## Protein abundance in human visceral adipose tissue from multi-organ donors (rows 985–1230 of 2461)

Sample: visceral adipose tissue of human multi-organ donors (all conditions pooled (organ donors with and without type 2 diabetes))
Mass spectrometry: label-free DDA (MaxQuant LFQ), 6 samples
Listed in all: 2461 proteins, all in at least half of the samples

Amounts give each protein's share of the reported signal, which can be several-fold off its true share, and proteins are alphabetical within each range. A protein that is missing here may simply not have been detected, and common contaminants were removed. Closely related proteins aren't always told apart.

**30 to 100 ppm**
ABCA8 (ABC-type organic anion transporter ABCA8); ACACA (Acetyl-CoA carboxylase 1); ACADSB (Short/branched chain specific acyl-CoA dehydrogenase, mitochondrial); ACOT9 (Acyl-coenzyme A thioesterase 9, mitochondrial); ACOX1 (Peroxisomal acyl-coenzyme A oxidase 1); ADD3 (Gamma-adducin); AKR1C3 (Aldo-keto reductase family 1 member C3); AKR7A2 (Aflatoxin B1 aldehyde reductase member 2); APOL2 (Apolipoprotein L2); ARF4 (ADP-ribosylation factor 4); ARL6IP5 (PRA1 family protein 3); ARPC5 (Actin-related protein 2/3 complex subunit 5); BAG3 (BAG family molecular chaperone regulator 3); BLVRA (Biliverdin reductase A); BTF3L4 (Transcription factor BTF3 homolog 4); C1QA (Complement C1q subcomponent subunit A); C1QBP (Complement component 1 Q subcomponent-binding protein, mitochondrial); C6 (Complement component C6).
C8A (Complement component C8 alpha chain); C8B (Complement component C8 beta chain); C8G (Complement component C8 gamma chain); CA4 (Carbonic anhydrase 4); CAB39 (Calcium-binding protein 39); CARHSP1 (Calcium-regulated heat-stable protein 1); CFI (Complement factor I); CHCHD3 (MICOS complex subunit MIC19); CLTB (Clathrin light chain B); CNPY2 (Protein canopy homolog 2); COL5A1 (Collagen alpha-1(V) chain); COPE (Coatomer subunit epsilon); COPS2 (COP9 signalosome complex subunit 2); COPS4 (COP9 signalosome complex subunit 4); COQ9 (Ubiquinone biosynthesis protein COQ9, mitochondrial); CORO1B (Coronin-1B); COX7C (Cytochrome c oxidase subunit 7C, mitochondrial); CRAT (Carnitine O-acetyltransferase).
CRYL1 (Lambda-crystallin homolog); CSDE1 (Cold shock domain-containing protein E1); CSE1L (Exportin-2); CTTN (Src substrate cortactin); CYRIB (CYFIP-related Rac1 interactor B); DBT (Lipoamide acyltransferase component of branched-chain alpha-keto acid dehydrogenase complex, mitochondrial); DDAH1 (N(G),N(G)-dimethylarginine dimethylaminohydrolase 1); DDX17 (Probable ATP-dependent RNA helicase DDX17); DLAT (Dihydrolipoyllysine-residue acetyltransferase component of pyruvate dehydrogenase complex, mitochondrial); DNM1L (Dynamin-1-like protein); DNM2 (Dynamin-2); DYNC1LI2 (Cytoplasmic dynein 1 light intermediate chain 2); DYSF (Dysferlin); ECHDC1 (Ethylmalonyl-CoA decarboxylase); ECI1 (Enoyl-CoA delta isomerase 1, mitochondrial); EFTUD2 (116 kDa U5 small nuclear ribonucleoprotein component); EIF1/EIF1B (Eukaryotic translation initiation factor 1); EIF3E (Eukaryotic translation initiation factor 3 subunit E).
EIF3F (Eukaryotic translation initiation factor 3 subunit F); EIF3M (Eukaryotic translation initiation factor 3 subunit M); EIF4B (Eukaryotic translation initiation factor 4B); EIF4G1 (Eukaryotic translation initiation factor 4 gamma 1); EIF6 (Eukaryotic translation initiation factor 6); ELANE (Neutrophil elastase); ELOC (Elongin-C); EMD (Emerin); ENO2 (Gamma-enolase); ERLIN2 (Erlin-2); ERO1A (ERO1-like protein alpha); FARSB (Phenylalanine--tRNA ligase beta subunit); FBL (rRNA 2'-O-methyltransferase fibrillarin); FDPS (Farnesyl pyrophosphate synthase); FKBP3 (Peptidyl-prolyl cis-trans isomerase FKBP3); FLOT1 (Flotillin-1); GARS1 (Glycine--tRNA ligase); GBP1 (Guanylate-binding protein 1).
GCLC (Glutamate--cysteine ligase catalytic subunit); GCN1 (Stalled ribosome sensor GCN1); GET3 (ATPase GET3); GLOD4 (Glyoxalase domain-containing protein 4); GLYAT (Glycine N-acyltransferase); GNA11 (Guanine nucleotide-binding protein subunit alpha-11); GNPDA1 (Glucosamine-6-phosphate deaminase 1); GOT2 (Aspartate aminotransferase, mitochondrial); GPX3 (Glutathione peroxidase 3); GRB2 (Growth factor receptor-bound protein 2); GSS (Glutathione synthetase); GYG1 (Glycogenin-1); GYS1 (Glycogen [starch] synthase, muscle); H6PD (GDH/6PGL endoplasmic bifunctional protein); HACD2 (Very-long-chain (3R)-3-hydroxyacyl-CoA dehydratase 2); HACD3 (Very-long-chain (3R)-3-hydroxyacyl-CoA dehydratase 3); HBG2/HBG1 (Hemoglobin subunit gamma-2); HDGF (Hepatoma-derived growth factor).
HDLBP (Vigilin); HEBP1 (Heme-binding protein 1); HK2 (Hexokinase-2); HLA-DRA (HLA class II histocompatibility antigen, DR alpha chain); HMGN4 (High mobility group nucleosome-binding domain-containing protein 4); HNRNPA0 (Heterogeneous nuclear ribonucleoprotein A0); HNRNPH3 (Heterogeneous nuclear ribonucleoprotein H3); HNRNPR (Heterogeneous nuclear ribonucleoprotein R); HNRNPUL2 (Heterogeneous nuclear ribonucleoprotein U-like protein 2); HSPB7 (Heat shock protein beta-7); HUWE1 (E3 ubiquitin-protein ligase HUWE1); IARS1 (Isoleucine--tRNA ligase, cytoplasmic); IDH3G (Isocitrate dehydrogenase [NAD] subunit gamma, mitochondrial); IGF2R (Cation-independent mannose-6-phosphate receptor); IGKV3-15/IGKV3-7/IGKV3D-7 (Immunoglobulin kappa variable 3-15); IGKV4-1 (Immunoglobulin kappa variable 4-1); IGLV3-21 (Immunoglobulin lambda variable 3-21); IGLV3-25/IGLV3-27 (Immunoglobulin lambda variable 3-25).
IQGAP2 (Ras GTPase-activating-like protein IQGAP2); ISOC1 (Isochorismatase domain-containing protein 1); ITGAV (Integrin alpha-V); ITGB2 (Integrin beta-2); JCHAIN (Immunoglobulin J chain); KPNA4 (Importin subunit alpha-3); LAMA2 (Laminin subunit alpha-2); LAMP2 (Lysosome-associated membrane glycoprotein 2); LAMTOR5 (Ragulator complex protein LAMTOR5); LANCL1 (Glutathione S-transferase LANCL1); LBP (Lipopolysaccharide-binding protein); LDB3 (LIM domain-binding protein 3); LHPP (Phospholysine phosphohistidine inorganic pyrophosphate phosphatase); LRPAP1 (Alpha-2-macroglobulin receptor-associated protein); LRRC47 (Leucine-rich repeat-containing protein 47); LSS (Lanosterol synthase); MAPK3 (Mitogen-activated protein kinase 3); MCCC1 (Methylcrotonoyl-CoA carboxylase subunit alpha, mitochondrial).
MCCC2 (Methylcrotonoyl-CoA carboxylase beta chain, mitochondrial); MESD (LRP chaperone MESD); MFGE8 (Lactadherin); MOGS (Mannosyl-oligosaccharide glucosidase); MPST (3-mercaptopyruvate sulfurtransferase); MTX2 (Metaxin-2); MXRA7 (Matrix-remodeling-associated protein 7); MYH14 (Myosin-14); MYL11 (Myosin regulatory light chain 11); MYL2 (Myosin regulatory light chain 2, ventricular/cardiac muscle isoform); NARS1 (Asparagine--tRNA ligase, cytoplasmic); NDRG2 (Protein NDRG2); NDUFA10 (NADH dehydrogenase [ubiquinone] 1 alpha subcomplex subunit 10, mitochondrial); NDUFA13 (NADH dehydrogenase [ubiquinone] 1 alpha subcomplex subunit 13); NDUFA8 (NADH dehydrogenase [ubiquinone] 1 alpha subcomplex subunit 8); NDUFB10 (NADH dehydrogenase [ubiquinone] 1 beta subcomplex subunit 10); NDUFS3 (NADH dehydrogenase [ubiquinone] iron-sulfur protein 3, mitochondrial); NDUFS6 (NADH dehydrogenase [ubiquinone] iron-sulfur protein 6, mitochondrial).
NEXN (Nexilin); NIPSNAP2 (Protein NipSnap homolog 2); NPTN (Neuroplastin); NQO2 (Ribosyldihydronicotinamide dehydrogenase [quinone]); NUDT5 (ADP-sugar pyrophosphatase); OLA1 (Obg-like ATPase 1); OXSR1 (Serine/threonine-protein kinase OSR1); PACSIN2 (Protein kinase C and casein kinase substrate in neurons protein 2); PALM (Paralemmin-1); PARP1 (Poly [ADP-ribose] polymerase 1); PDGFRB (Platelet-derived growth factor receptor beta); PGLS (6-phosphogluconolactonase); PHLDB1 (Pleckstrin homology-like domain family B member 1); PITRM1 (Presequence protease, mitochondrial); PLIN3 (Perilipin-3); PML (Protein PML); PPP1CB (Serine/threonine-protein phosphatase PP1-beta catalytic subunit); PRKAR1A (cAMP-dependent protein kinase type I-alpha regulatory subunit).
PROCR (Endothelial protein C receptor); PROS1 (Vitamin K-dependent protein S); PRPF8 (Pre-mRNA-processing-splicing factor 8); PSMB2 (Proteasome subunit beta type-2); PSMB5 (Proteasome subunit beta type-5); PSMB8 (Proteasome subunit beta type-8); PSMC1 (26S proteasome regulatory subunit 4); PSMC4 (26S proteasome regulatory subunit 6B); PSMC5 (26S proteasome regulatory subunit 8); PSMC6 (26S proteasome regulatory subunit 10B); PSMD5 (26S proteasome non-ATPase regulatory subunit 5); PSMD7 (26S proteasome non-ATPase regulatory subunit 7); PTGES3 (Prostaglandin E synthase 3); PTGR1 (Prostaglandin reductase 1); PTMS (Parathymosin); QDPR (Dihydropteridine reductase); RAB6A/RAB6B (Ras-related protein Rab-6A); RALA (Ras-related protein Ral-A).
RANBP1 (Ran-specific GTPase-activating protein); RBBP4 (Histone-binding protein RBBP4); RBBP7 (Histone-binding protein RBBP7); RO60 (RNA-binding protein RO60); ROCK2 (Rho-associated protein kinase 2); RPL18 (Large ribosomal subunit protein eL18); RPL19 (Large ribosomal subunit protein eL19); RPL30 (Large ribosomal subunit protein eL30); RPS21 (Small ribosomal subunit protein eS21); RPS5 (Small ribosomal subunit protein uS7); RPS8 (Small ribosomal subunit protein eS8); RTRAF (RNA transcription, translation and transport factor protein); S100A16 (Protein S100-A16); SAMM50 (Sorting and assembly machinery component 50 homolog); SAR1B (Small COPII coat GTPase SAR1B); SARS1 (Serine--tRNA ligase, cytoplasmic); SBDS (Ribosome maturation protein SBDS); SCCPDH (Saccharopine dehydrogenase-like oxidoreductase).
SDHB (Succinate dehydrogenase [ubiquinone] iron-sulfur subunit, mitochondrial); SEPTIN8 (Septin-8); SERPINA4 (Kallistatin); SFPQ (Splicing factor, proline- and glutamine-rich); SH3GLB1 (Endophilin-B1); SKP1 (S-phase kinase-associated protein 1); SLC25A24 (Mitochondrial adenyl nucleotide antiporter SLC25A24); SLC25A5 (ADP/ATP translocase 2); SNRNP200 (U5 small nuclear ribonucleoprotein 200 kDa helicase); SNX1 (Sorting nexin-1); SNX3 (Sorting nexin-3); SORBS3 (Vinexin); SPCS2 (Signal peptidase complex subunit 2); SQOR (Sulfide:quinone oxidoreductase, mitochondrial); SRSF1 (Serine/arginine-rich splicing factor 1); STAT5A/STAT5B (Signal transducer and activator of transcription 5A); STEAP4 (Metalloreductase STEAP4); STIM1 (Stromal interaction molecule 1).
STMN1 (Stathmin); STX12 (Syntaxin-12); STX7 (Syntaxin-7); STXBP1 (Syntaxin-binding protein 1); SUN2 (SUN domain-containing protein 2); SVIL (Supervillin); TES (Testin); TICAM2/TMED7 (TIR domain-containing adapter molecule 2); TINAGL1 (Tubulointerstitial nephritis antigen-like); TJP1 (Tight junction protein 1); TKFC (Triokinase/FMN cyclase); TMED2 (Transmembrane emp24 domain-containing protein 2); TMED9 (Transmembrane emp24 domain-containing protein 9); TMEM109 (Voltage-gated monoatomic cation channel TMEM109); TMEM205 (Transmembrane protein 205); TNPO1 (Transportin-1); TRIM28 (Transcription intermediary factor 1-beta); TRIP10 (Cdc42-interacting protein 4).
TXNDC17 (Thioredoxin domain-containing protein 17); TXNL1 (Thioredoxin-like protein 1); TXNRD1 (Thioredoxin reductase 1, cytoplasmic); UACA (Uveal autoantigen with coiled-coil domains and ankyrin repeats); UFL1 (E3 UFM1-protein ligase 1); UPF1 (Regulator of nonsense transcripts 1); UQCR10 (Cytochrome b-c1 complex subunit 9); UQCRQ (Cytochrome b-c1 complex subunit 8); USP14 (Ubiquitin carboxyl-terminal hydrolase 14); VPS4B (Vacuolar protein sorting-associated protein 4B); YARS1 (Tyrosine--tRNA ligase, cytoplasmic); YBX1 (Y-box-binding protein 1).